Metabolites identified in Stemona japonica plant tissues by LC-MS/MS

Stemona japonica is a perennial climbing herb of East Asia. Its tuberous roots are used in traditional Chinese medicine as an antitussive and insecticide. The genus is known for a distinctive family of Stemona alkaloids and for stilbenoids. Extracts from several tissues were profiled by liquid chromatography with tandem mass spectrometry, and compounds were named by matching fragment spectra to reference libraries.

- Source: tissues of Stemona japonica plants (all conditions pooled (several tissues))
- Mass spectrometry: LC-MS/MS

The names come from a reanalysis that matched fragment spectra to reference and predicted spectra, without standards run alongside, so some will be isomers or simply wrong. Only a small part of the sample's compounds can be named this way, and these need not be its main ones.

- 1-[2,4,6-Trihydroxy-3,5-bis(glucopyranosyl)phenyl]-3-phenyl-1-propanone
- 2-Isopropylmalic acid
- 3,4-Dicaffeoylquinic acid
- 3-O-Feruloylquinic acid
- 4,5-Diferuloylquinic acid
- 4-Feruloylquinic acid
- 4-Hydroxy-3-(3-methylbut-2-enyl)benzoic acid
- 4-Oxododecanedioic acid
- 5'-Methylthioadenosine
- Adenine
- Afzelechin
- Ala-Phe
- Arginine
- Aspartic acid
- Azelaic acid
- Caffeoylquinic acid
- Chlorogenic acid
- Citric acid
- Cryptochlorogenic acid
- Glutamic acid
- Glutamine
- Glycerophosphocholine
- Glycyl-phenylalanine
- Guanine
- Guanosine
- Histidine
- Malic acid
- Methionine
- Methyl ferulate
- N-Acetylphenylalanine
- N-Acetyltryptophan
- N-Monomethylarginine
- Pantothenic acid
- Phenylalanine
- Phosphocholine
- Pinocembrin
- Pinoresinol
- Proline
- Quinic acid
- Resveratrol
- Riboflavin
- S-Adenosylmethionine
- Sinapaldehyde
- Sinapic acid
- Syringaldehyde
- Syringic acid
- Thr-Phe
- Tryptophan
- Tyrosine

Much of the list is phenylpropanoid metabolism: caffeoyl- and feruloylquinic esters such as chlorogenic and cryptochlorogenic acid, plus sinapic acid, sinapaldehyde, syringic acid, syringaldehyde and the lignan pinoresinol. The stilbene resveratrol and the flavonoids pinocembrin and afzelechin also appear, alongside amino acids, nucleobases and central organic acids. The characteristic Stemona alkaloids were not detected among the library matches, which probably reflects library coverage rather than the plant's chemistry, and the tissues were pooled, so no compound can be assigned to a particular organ.